**Proteome of mouse hippocampus from vehicle-treated non-transgenic controls at circadian time 10 (rows 1–339 of 1358)**

Hippocampi were taken from adult non-transgenic mice that received only the drug vehicle, a cyclodextrin solution, and were collected at circadian time 10, late in the animals' subjective day. These mice are the healthy controls in a study of the 3xTg-AD model of Alzheimer's disease and of a casein kinase 1δ/ε inhibitor that acts on the circadian clock. Whole tissue was lysed in SDS and digested with trypsin for label-free quantification.

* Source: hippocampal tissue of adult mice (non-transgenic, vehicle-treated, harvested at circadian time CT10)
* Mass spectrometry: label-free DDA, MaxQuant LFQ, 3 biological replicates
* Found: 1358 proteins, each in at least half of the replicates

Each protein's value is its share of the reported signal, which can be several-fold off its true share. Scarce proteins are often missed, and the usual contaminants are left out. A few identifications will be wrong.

1. Actin, cytoplasmic 2 (Actg1) [50000 ppm]
2. Tubulin beta-4B chain (Tubb4b) [38000 ppm]
3. Tubulin alpha-1B chain (Tuba1b) [34000 ppm]
4. Glyceraldehyde-3-phosphate dehydrogenase (Gapdh) [17000 ppm]
5. Fructose-bisphosphate aldolase A (Aldoa) [17000 ppm]
6. 14-3-3 protein zeta/delta (Ywhaz) [15000 ppm]
7. ATP synthase F(1) complex catalytic subunit beta, mitochondrial (Atp5f1b) [15000 ppm]
8. Calcium/calmodulin-dependent protein kinase type II subunit alpha (Camk2a) [14000 ppm]
9. Spectrin alpha chain, non-erythrocytic 1 (Sptan1) [14000 ppm]
10. Dihydropyrimidinase-related protein 2 (Dpysl2) [13000 ppm]
11. Sodium/potassium-transporting ATPase subunit alpha-3 (Atp1a3) [13000 ppm]
12. ATP synthase F(1) complex subunit alpha, mitochondrial (Atp5f1a) [13000 ppm]
13. Myelin basic protein (Mbp) [13000 ppm]
14. Malate dehydrogenase, mitochondrial (Mdh2) [11000 ppm]
15. Creatine kinase B-type (Ckb) [11000 ppm]
16. Pyruvate kinase PKM (Pkm) [9400 ppm]
17. Clathrin heavy chain 1 (Cltc) [9200 ppm]
18. Brain acid soluble protein 1 (Basp1) [9000 ppm]
19. Heat shock cognate 71 kDa protein (Hspa8) [8900 ppm]
20. Alpha-enolase (Eno1) [8000 ppm]
21. Tubulin beta-2A chain (Tubb2a) [7900 ppm]
22. Dynamin-1 (Dnm1) [7400 ppm]
23. Synapsin-1 (Syn1) [7100 ppm]
24. Aspartate aminotransferase, mitochondrial (Got2) [6700 ppm]
25. Spectrin beta chain, non-erythrocytic 1 (Sptbn1) [6400 ppm]
26. ADP/ATP translocase 1 (Slc25a4) [6300 ppm]
27. Glutamine synthetase (Glul) [6200 ppm]
28. Myelin proteolipid protein (Plp1) [6200 ppm]
29. Excitatory amino acid transporter 2 (Slc1a2) [6000 ppm]
30. Beta-actin-like protein 2 (Actbl2) [5800 ppm]
31. Vesicle-fusing ATPase (Nsf) [5500 ppm]
32. Phosphoglycerate kinase 1 (Pgk1) [5400 ppm]
33. Syntaxin-binding protein 1 (Stxbp1) [5400 ppm]
34. Triosephosphate isomerase (Tpi1) [5300 ppm]
35. 14-3-3 protein gamma (Ywhag) [5200 ppm]
36. Peptidyl-prolyl cis-trans isomerase A (Ppia) [5200 ppm]
37. Synapsin-2 (Syn2) [4800 ppm]
38. Histone H4 (H4c1) [4800 ppm]
39. Guanine nucleotide-binding protein G(I)/G(S)/G(T) subunit beta-1 (Gnb1) [4800 ppm]
40. Non-selective voltage-gated ion channel VDAC1 (Vdac1) [4600 ppm]
41. 14-3-3 protein epsilon (Ywhae) [4400 ppm]
42. Guanine nucleotide-binding protein G(o) subunit alpha (Gnao1) [4400 ppm]
43. Aconitate hydratase, mitochondrial (Aco2) [4300 ppm]
44. Sodium/potassium-transporting ATPase subunit beta-1 (Atp1b1) [4100 ppm]
45. Alpha-synuclein (Snca) [4100 ppm]
46. Malate dehydrogenase, cytoplasmic (Mdh1) [4000 ppm]
47. Protein phosphatase 3 catalytic subunit alpha (Ppp3ca) [4000 ppm]
48. Gamma-enolase (Eno2) [3900 ppm]
49. 2',3'-cyclic-nucleotide 3'-phosphodiesterase (Cnp) [3800 ppm]
50. Heat shock protein HSP 90-alpha (Hsp90aa1) [3700 ppm]
51. Cofilin-1 (Cfl1) [3700 ppm]
52. Calcium/calmodulin-dependent protein kinase type II subunit beta (Camk2b) [3600 ppm]
53. Aspartate aminotransferase, cytoplasmic (Got1) [3600 ppm]
54. V-type proton ATPase catalytic subunit A (Atp6v1a) [3500 ppm]
55. Phosphoglycerate mutase 1 (Pgam1) [3400 ppm]
56. Hexokinase-1 (Hk1) [3300 ppm]
57. Microtubule-associated protein 2 (Map2) [3200 ppm]
58. Tubulin alpha-1A chain (Tuba1a/Tuba3a) [3100 ppm]
59. Ubiquitin carboxyl-terminal hydrolase isozyme L1 (Uchl1) [3000 ppm]
60. Superoxide dismutase [Cu-Zn] (Sod1) [3000 ppm]
61. Neurofilament medium polypeptide (Nefm) [2900 ppm]
62. Isocitrate dehydrogenase [NAD] subunit alpha, mitochondrial (Idh3a) [2800 ppm]
63. Histone H2B type 1-P (Hist1h2bp/H2bc12/H2bc4/…) [2800 ppm]
64. Beta-synuclein (Sncb) [2700 ppm]
65. Spectrin beta chain (Sptbn2) [2700 ppm]
66. Elongation factor 1-alpha 2 (Eef1a2) [2600 ppm]
67. Ras-related protein Rab-2A (Rab2a) [2600 ppm]
68. Glutamate dehydrogenase 1, mitochondrial (Glud1) [2600 ppm]
69. 60 kDa heat shock protein, mitochondrial (Hspd1) [2600 ppm]
70. Tubulin beta-3 chain (Tubb3) [2600 ppm]
71. Neuronal membrane glycoprotein M6-a (Gpm6a) [2500 ppm]
72. Fructose-bisphosphate aldolase C (Aldoc) [2500 ppm]
73. Cytochrome b-c1 complex subunit 2, mitochondrial (Uqcrc2) [2500 ppm]
74. Heat shock protein HSP 90-beta (Hsp90ab1) [2400 ppm]
75. Hemoglobin subunit beta-2 (Hbb-b2) [2400 ppm]
76. Thymosin beta-4 (Tmsb4x) [2400 ppm]
77. V-type proton ATPase subunit B, brain isoform (Atp6v1b2) [2400 ppm]
78. 14-3-3 protein eta (Ywhah) [2400 ppm]
79. Creatine kinase U-type, mitochondrial (Ckmt1) [2400 ppm]
80. Neurogranin (Nrgn) [2300 ppm]
81. Protein kinase C and casein kinase substrate in neurons protein 1 (Pacsin1) [2300 ppm]
82. Rab GDP dissociation inhibitor alpha (Gdi1) [2300 ppm]
83. 14-3-3 protein beta/alpha (Ywhab) [2300 ppm]
84. Plasma membrane calcium-transporting ATPase 1 (Atp2b1) [2200 ppm]
85. Microtubule-associated protein 1A (Map1a) [2100 ppm]
86. Microtubule-associated protein tau (Mapt) [2100 ppm]
87. Glucose-6-phosphate isomerase (Gpi) [2100 ppm]
88. Glutathione S-transferase Mu 1 (Gstm1) [2000 ppm]
89. Citrate synthase, mitochondrial (Cs) [2000 ppm]
90. AP-2 complex subunit beta (Ap2b1) [2000 ppm]
91. Tubulin alpha-4A chain (Tuba4a) [2000 ppm]
92. Alpha-internexin (Ina) [2000 ppm]
93. Phosphatidylethanolamine-binding protein 1 (Pebp1) [2000 ppm]
94. Pyruvate dehydrogenase E1 component subunit alpha, somatic form, mitochondrial (Pdha1) [1900 ppm]
95. Tubulin beta-4A chain (Tubb4a) [1900 ppm]
96. 14-3-3 protein theta (Ywhaq) [1900 ppm]
97. Microtubule-associated protein 1B (Map1b) [1900 ppm]
98. Histone H2A type 1-H (H2ac12/H2aj/H2ac15/…) [1900 ppm]
99. Tubulin polymerization-promoting protein (Tppp) [1900 ppm]
100. L-lactate dehydrogenase A chain (Ldha) [1900 ppm]
101. 3-ketoacyl-CoA thiolase, mitochondrial (Acaa2) [1800 ppm]
102. Septin-7 (Septin7) [1800 ppm]
103. Cytochrome b-c1 complex subunit 1, mitochondrial (Uqcrc1) [1800 ppm]
104. L-lactate dehydrogenase B chain (Ldhb) [1800 ppm]
105. Heterogeneous nuclear ribonucleoproteins A2/B1 (Hnrnpa2b1) [1800 ppm]
106. Histone H3.2 (H3c2) [1700 ppm]
107. Neurofilament light polypeptide (Nefl) [1700 ppm]
108. Thy-1 membrane glycoprotein (Thy1) [1700 ppm]
109. Neurochondrin (Ncdn) [1600 ppm]
110. Neuron-specific calcium-binding protein hippocalcin (Hpca) [1600 ppm]
111. Endophilin-A1 (Sh3gl2) [1600 ppm]
112. V-type proton ATPase subunit G 2 (Atp6v1g2) [1600 ppm]
113. Glial fibrillary acidic protein (Gfap) [1600 ppm]
114. Serine/threonine-protein phosphatase 2A 65 kDa regulatory subunit A alpha isoform (Ppp2r1a) [1600 ppm]
115. Synaptotagmin-1 (Syt1) [1600 ppm]
116. Dihydropyrimidinase-related protein 1 (Crmp1) [1500 ppm]
117. ADP-ribosylation factor 3 (Arf3/Arf1/Arf2) [1500 ppm]
118. Glycerol-3-phosphate dehydrogenase, mitochondrial (Gpd2) [1500 ppm]
119. Tropomyosin 3, gamma (Tpm3) [1500 ppm]
120. Dihydrolipoyl dehydrogenase, mitochondrial (Dld) [1500 ppm]
121. Protein kinase C gamma type (Prkcg) [1500 ppm]
122. AP-2 complex subunit alpha-1 (Ap2a1) [1500 ppm]
123. Non-selective voltage-gated ion channel VDAC2 (Vdac2) [1500 ppm]
124. ATP synthase peripheral stalk subunit b, mitochondrial (Atp5pb) [1500 ppm]
125. NADH-ubiquinone oxidoreductase 75 kDa subunit, mitochondrial (Ndufs1) [1500 ppm]
126. ATP synthase peripheral stalk subunit d, mitochondrial (Atp5pd) [1400 ppm]
127. Ubiquitin-like modifier-activating enzyme 1 (Uba1) [1400 ppm]
128. Beta-soluble NSF attachment protein (Napb) [1400 ppm]
129. Solute carrier family 25 member 3 (Slc25a3) [1400 ppm]
130. Sodium/potassium-transporting ATPase subunit alpha-2 (Atp1a2) [1400 ppm]
131. Tubulin beta-5 chain (Tubb5) [1400 ppm]
132. Septin-5 (Septin5) [1400 ppm]
133. Ankyrin-2 (Ank2) [1400 ppm]
134. V-type proton ATPase subunit E 1 (Atp6v1e1) [1400 ppm]
135. Ketimine reductase mu-crystallin (Crym) [1400 ppm]
136. Acyl-CoA-binding protein (Dbi) [1300 ppm]
137. Transketolase (Tkt) [1300 ppm]
138. WD repeat-containing protein 1 (Wdr1) [1300 ppm]
139. ATP synthase F(1) complex subunit gamma, mitochondrial (Atp5f1c) [1300 ppm]
140. Metallothionein-3 (Mt3) [1300 ppm]
141. Peroxiredoxin-5, mitochondrial (Prdx5) [1300 ppm]
142. Alpha-adducin (Add1) [1300 ppm]
143. ATP synthase peripheral stalk subunit OSCP, mitochondrial (Atp5po) [1300 ppm]
144. Electrogenic aspartate/glutamate antiporter SLC25A12, mitochondrial (Slc25a12) [1300 ppm]
145. Succinate dehydrogenase [ubiquinone] flavoprotein subunit, mitochondrial (Sdha) [1300 ppm]
146. Contactin-1 (Cntn1) [1300 ppm]
147. Guanine nucleotide-binding protein G(I)/G(S)/G(T) subunit beta-2 (Gnb2) [1300 ppm]
148. Succinate--CoA ligase [ADP-forming] subunit beta, mitochondrial (Sucla2) [1300 ppm]
149. Microtubule-associated protein 6 (Map6) [1200 ppm]
150. Peroxiredoxin-2 (Prdx2) [1200 ppm]
151. Actin-related protein 3 (Actr3) [1200 ppm]
152. Glycogen phosphorylase, brain form (Pygb) [1200 ppm]
153. Peptidyl-prolyl cis-trans isomerase FKBP1A (Fkbp1a) [1200 ppm]
154. Peroxiredoxin-6 (Prdx6) [1200 ppm]
155. Cytoplasmic dynein 1 heavy chain 1 (Dync1h1) [1200 ppm]
156. Synaptosomal-associated protein 25 (Snap25) [1200 ppm]
157. Tenascin-R (Tnr) [1200 ppm]
158. Macrophage migration inhibitory factor (Mif) [1200 ppm]
159. Calcineurin subunit B type 1 (Ppp3r1) [1200 ppm]
160. ATPase inhibitor, mitochondrial (Atp5if1) [1200 ppm]
161. Transitional endoplasmic reticulum ATPase (Vcp) [1100 ppm]
162. Nucleoside diphosphate kinase B (Nme2) [1100 ppm]
163. Cytochrome c oxidase subunit 4 isoform 1, mitochondrial (Cox4i1) [1100 ppm]
164. Complexin-2 (Cplx2) [1100 ppm]
165. Isocitrate dehydrogenase [NAD] subunit, mitochondrial (Idh3b) [1100 ppm]
166. Ras-related protein Rab-3A (Rab3a) [1100 ppm]
167. MICOS complex subunit Mic60 (Immt) [1100 ppm]
168. Ras/Rap GTPase-activating protein SynGAP (Syngap1) [1100 ppm]
169. Neuroplastin (Nptn) [1100 ppm]
170. AP-2 complex subunit alpha-2 (Ap2a2) [1100 ppm]
171. Pyruvate dehydrogenase E1 component subunit beta, mitochondrial (Pdhb) [1100 ppm]
172. Adenylyl cyclase-associated protein 1 (Cap1) [1100 ppm]
173. Amphiphysin (Amph) [1100 ppm]
174. Synaptophysin (Syp) [1100 ppm]
175. Drebrin (Dbn1) [1000 ppm]
176. Heat shock 70 kDa protein 4 (Hspa4) [1000 ppm]
177. Clathrin coat assembly protein AP180 (Snap91) [1000 ppm]
178. Carbonic anhydrase 2 (Ca2) [1000 ppm]
179. AP-2 complex subunit mu (Ap2m1) [1000 ppm]
180. Dihydrolipoyllysine-residue acetyltransferase component of pyruvate dehydrogenase complex, mitochondrial (Dlat) [1000 ppm]
181. Protein bassoon (Bsn) [1000 ppm]
182. Vesicle-associated membrane protein 2 (Vamp2) [1000 ppm]
183. Stress-70 protein, mitochondrial (Hspa9) [1000 ppm]
184. Alpha-actinin-1 (Actn1) [990 ppm]
185. ADP/ATP translocase 2 (Slc25a5) [970 ppm]
186. Acetyl-CoA acetyltransferase, mitochondrial (Acat1) [970 ppm]
187. Myc box-dependent-interacting protein 1 (Bin1) [960 ppm]
188. Visinin-like protein 1 (Vsnl1) [960 ppm]
189. Glutathione S-transferase P 1 (Gstp1/Gstp2) [960 ppm]
190. Neural cell adhesion molecule 1 (Ncam1) [950 ppm]
191. Glutaminase kidney isoform, mitochondrial (Gls) [940 ppm]
192. Succinate--CoA ligase [ADP/GDP-forming] subunit alpha, mitochondrial (Suclg1) [930 ppm]
193. Cytochrome c, somatic (Cycs) [910 ppm]
194. V-type proton ATPase 116 kDa subunit a 1 (Atp6v0a1) [900 ppm]
195. Protein NDRG2 (Ndrg2) [890 ppm]
196. Glutamine amidotransferase-like class 1 domain-containing protein 3, mitochondrial (Gatd3) [890 ppm]
197. Elongation factor 1-alpha 1 (Eef1a1) [890 ppm]
198. Coronin-1A (Coro1a) [880 ppm]
199. Stress-induced-phosphoprotein 1 (Stip1) [880 ppm]
200. Actin-related protein 2/3 complex subunit 2 (Arpc2) [880 ppm]
201. Cytosolic acyl coenzyme A thioester hydrolase (Acot7) [870 ppm]
202. Peroxiredoxin-1 (Prdx1) [870 ppm]
203. Cytochrome c oxidase subunit 2 (Mtco2) [860 ppm]
204. Heterogeneous nuclear ribonucleoprotein A3 (Hnrnpa3) [850 ppm]
205. Neuronal-specific septin-3 (Septin3) [840 ppm]
206. Dynein light chain 1, cytoplasmic (Dynll1) [830 ppm]
207. V-type proton ATPase subunit d 1 (Atp6v0d1) [820 ppm]
208. Copine-6 (Cpne6) [820 ppm]
209. Sodium/potassium-transporting ATPase subunit alpha-1 (Atp1a1) [810 ppm]
210. Dual specificity mitogen-activated protein kinase kinase 1 (Map2k1) [810 ppm]
211. Cytochrome c oxidase subunit 5A, mitochondrial (Cox5a) [800 ppm]
212. Synaptojanin-1 (Synj1) [800 ppm]
213. Excitatory amino acid transporter 1 (Slc1a3) [790 ppm]
214. Histone H3.3 (H3-3a/H3-5) [790 ppm]
215. Heterogeneous nuclear ribonucleoprotein K (Hnrnpk) [780 ppm]
216. Non-selective voltage-gated ion channel VDAC3 (Vdac3) [780 ppm]
217. Parkinson disease protein 7 homolog (Park7) [780 ppm]
218. CaM kinase-like vesicle-associated protein (Camkv) [770 ppm]
219. 2-oxoglutarate dehydrogenase complex component E1 (Ogdh) [770 ppm]
220. Heat shock 70 kDa protein 12A (Hspa12a) [760 ppm]
221. Protein disulfide-isomerase A3 (Pdia3) [750 ppm]
222. Elongation factor Tu, mitochondrial (Tufm) [750 ppm]
223. Actin-related protein 2/3 complex subunit 1A (Arpc1a) [750 ppm]
224. ATP-dependent 6-phosphofructokinase, muscle type (Pfkm) [750 ppm]
225. T-complex protein 1 subunit beta (Cct2) [740 ppm]
226. Parathymosin (Ptms) [740 ppm]
227. 10 kDa heat shock protein, mitochondrial (Hspe1) [740 ppm]
228. Actin-related protein 2/3 complex subunit 4 (Arpc4) [730 ppm]
229. Superoxide dismutase [Mn], mitochondrial (Sod2) [720 ppm]
230. Syntaxin-1B (Stx1b) [720 ppm]
231. Clathrin light chain A (Clta) [720 ppm]
232. Brevican core protein (Bcan) [710 ppm]
233. Cytochrome c oxidase subunit 5B, mitochondrial (Cox5b) [710 ppm]
234. Isocitrate dehydrogenase [NAD] subunit gamma 1, mitochondrial (Idh3g) [710 ppm]
235. Fumarate hydratase, mitochondrial (Fh) [700 ppm]
236. Cell cycle exit and neuronal differentiation protein 1 (Cend1) [700 ppm]
237. F-actin-capping protein subunit beta (Capzb) [690 ppm]
238. Fascin (Fscn1) [690 ppm]
239. Elongation factor 2 (Eef2) [690 ppm]
240. Adenosine 5'-monophosphoramidase HINT1 (Hint1) [690 ppm]
241. Cytochrome c oxidase subunit 6C (Cox6c) [690 ppm]
242. Cytochrome c oxidase subunit 6A1, mitochondrial (Cox6a1) [690 ppm]
243. Cytochrome c1, heme protein, mitochondrial (Cyc1) [680 ppm]
244. High mobility group protein B1 (Hmgb1) [670 ppm]
245. Disks large homolog 4 (Dlg4) [670 ppm]
246. Neurocan core protein (Ncan) [660 ppm]
247. Dynamin-1-like protein (Dnm1l) [660 ppm]
248. Cytochrome c oxidase subunit 6B1 (Cox6b1) [660 ppm]
249. Reticulon-1 (Rtn1) [650 ppm]
250. Band 4.1-like protein 3 (Epb41l3) [650 ppm]
251. Cell adhesion molecule 2 (Cadm2) [640 ppm]
252. Ras-related C3 botulinum toxin substrate 1 (Rac1/Rac3) [640 ppm]
253. Profilin-1 (Pfn1) [630 ppm]
254. Calcium-dependent secretion activator 1 (Cadps) [630 ppm]
255. Mitochondrial glutamate carrier 1 (Slc25a22) [630 ppm]
256. Vesicular glutamate transporter 1 (Slc17a7) [620 ppm]
257. Serine/threonine-protein phosphatase PP1-alpha catalytic subunit (Ppp1ca) [620 ppm]
258. F-actin-capping protein subunit alpha-2 (Capza2) [620 ppm]
259. Succinyl-CoA:3-ketoacid coenzyme A transferase 1, mitochondrial (Oxct1) [600 ppm]
260. Endoplasmic reticulum chaperone BiP (Hspa5) [600 ppm]
261. Gamma-soluble NSF attachment protein (Napg) [600 ppm]
262. Histone H1.4 (H1-4) [600 ppm]
263. Mitogen-activated protein kinase 1 (Mapk1) [590 ppm]
264. Lactoylglutathione lyase (Glo1) [580 ppm]
265. Synaptic vesicle glycoprotein 2A (Sv2a) [580 ppm]
266. Actin-related protein 2 (Actr2) [580 ppm]
267. V-type proton ATPase subunit H (Atp6v1h) [570 ppm]
268. Transgelin-3 (Tagln3) [570 ppm]
269. Septin-11 (Septin11) [570 ppm]
270. NADH dehydrogenase [ubiquinone] 1 alpha subcomplex subunit 10, mitochondrial (Ndufa10) [570 ppm]
271. Cytoplasmic FMR1-interacting protein 2 (Cyfip2) [570 ppm]
272. GTP-binding nuclear protein Ran (Ran) [560 ppm]
273. S-adenosylhomocysteine hydrolase-like protein 1 (Ahcyl1) [560 ppm]
274. Adenylate kinase isoenzyme 1 (Ak1) [560 ppm]
275. Calreticulin (Calr) [550 ppm]
276. Cytochrome b-c1 complex subunit 7 (Uqcrb) [550 ppm]
277. Fatty acid-binding protein 5 (Fabp5) [540 ppm]
278. NADH dehydrogenase [ubiquinone] flavoprotein 1, mitochondrial (Ndufv1) [540 ppm]
279. Src substrate cortactin (Cttn) [530 ppm]
280. Claudin-11 (Cldn11) [530 ppm]
281. Ubiquitin thioesterase OTUB1 (Otub1) [520 ppm]
282. Protein kinase C alpha type (Prkca) [520 ppm]
283. ATP-dependent 6-phosphofructokinase, liver type (Pfkl) [510 ppm]
284. NADH dehydrogenase [ubiquinone] 1 alpha subcomplex subunit 8 (Ndufa8) [510 ppm]
285. Actin-related protein 2/3 complex subunit 3 (Arpc3) [510 ppm]
286. Succinate-semialdehyde dehydrogenase, mitochondrial (Aldh5a1) [500 ppm]
287. Oxidation resistance protein 1 (Oxr1) [500 ppm]
288. Beta-adducin (Add2) [490 ppm]
289. ATP synthase peripheral stalk subunit F6, mitochondrial (Atp5pf) [480 ppm]
290. Neuromodulin (Gap43) [480 ppm]
291. 4-aminobutyrate aminotransferase, mitochondrial (Abat) [480 ppm]
292. Clathrin light chain B (Cltb) [480 ppm]
293. 1-phosphatidylinositol 4,5-bisphosphate phosphodiesterase beta-1 (Plcb1) [470 ppm]
294. Puromycin-sensitive aminopeptidase (Npepps) [470 ppm]
295. Microtubule-associated protein 4 (Map4) [470 ppm]
296. Dynamin-like GTPase OPA1, mitochondrial (Opa1) [460 ppm]
297. Hyaluronan and proteoglycan link protein 1 (Hapln1) [460 ppm]
298. CDGSH iron-sulfur domain-containing protein 1 (Cisd1) [460 ppm]
299. DmX-like protein 2 (Dmxl2) [460 ppm]
300. ATP synthase F(1) complex subunit epsilon, mitochondrial (Atp5f1e) [460 ppm]
301. Cysteine and glycine-rich protein 1 (Csrp1) [460 ppm]
302. Plectin (Plec) [450 ppm]
303. Calbindin (Calb1) [450 ppm]
304. Ras-related protein Rab-6A (Rab6a) [450 ppm]
305. T-complex protein 1 subunit zeta (Cct6a) [450 ppm]
306. Amino acid transporter heavy chain SLC3A2 (Slc3a2) [440 ppm]
307. Ubiquitin carboxyl-terminal hydrolase 5 (Usp5) [440 ppm]
308. Band 4.1-like protein 1 (Epb41l1) [440 ppm]
309. Rab GDP dissociation inhibitor beta (Gdi2) [440 ppm]
310. ATP-dependent 6-phosphofructokinase, platelet type (Pfkp) [440 ppm]
311. NADH dehydrogenase [ubiquinone] iron-sulfur protein 6, mitochondrial (Ndufs6) [440 ppm]
312. Sodium/potassium-transporting ATPase subunit beta-2 (Atp1b2) [430 ppm]
313. Profilin-2 (Pfn2) [430 ppm]
314. Rabphilin-3A (Rph3a) [430 ppm]
315. Endophilin-B2 (Sh3glb2) [430 ppm]
316. Heat shock protein 105 kDa (Hsph1) [420 ppm]
317. Neurofascin (Nfasc) [420 ppm]
318. V-type proton ATPase subunit C 1 (Atp6v1c1) [420 ppm]
319. Uncharacterized protein KIAA1671 (Kiaa1671) [420 ppm]
320. Ubiquitin-conjugating enzyme E2 N (Ube2n) [410 ppm]
321. Ras-related protein Rab-14 (Rab14) [410 ppm]
322. Solute carrier family 12 member 5 (Slc12a5) [410 ppm]
323. Glutamate receptor (Gria2) [410 ppm]
324. Sarcoplasmic/endoplasmic reticulum calcium ATPase 2 (Atp2a2) [410 ppm]
325. Destrin (Dstn) [410 ppm]
326. Neuronal membrane glycoprotein M6-b (Gpm6b) [410 ppm]
327. Guanine deaminase (Gda) [410 ppm]
328. Eukaryotic translation initiation factor 5A-1 (Eif5a/Eif5a2) [410 ppm]
329. Sodium/calcium exchanger 2 (Slc8a2) [410 ppm]
330. Succinate dehydrogenase [ubiquinone] iron-sulfur subunit, mitochondrial (Sdhb) [400 ppm]
331. AP2-associated protein kinase 1 (Aak1) [400 ppm]
332. Acyl carrier protein, mitochondrial (Ndufab1) [400 ppm]
333. Septin-8 (Septin8) [400 ppm]
334. Cytochrome c oxidase subunit NDUFA4 (Ndufa4) [400 ppm]
335. Dihydropyrimidinase-related protein 3 (Dpysl3) [400 ppm]
336. NAD-dependent protein deacetylase sirtuin-2 (Sirt2) [390 ppm]
337. Myotrophin (Mtpn) [390 ppm]
338. Prohibitin 1 (Phb1) [390 ppm]
339. Transaldolase (Taldo1) [390 ppm]

Cytoskeletal proteins, glycolytic enzymes and mitochondrial ATP synthase sit near the top, alongside neuron-specific proteins such as CaMKIIα, synapsin-1, dynamin-1 and the α3 Na+/K+-ATPase, and the myelin proteins MBP and PLP1. Values are each protein's share of the total measured protein signal, not absolute amounts.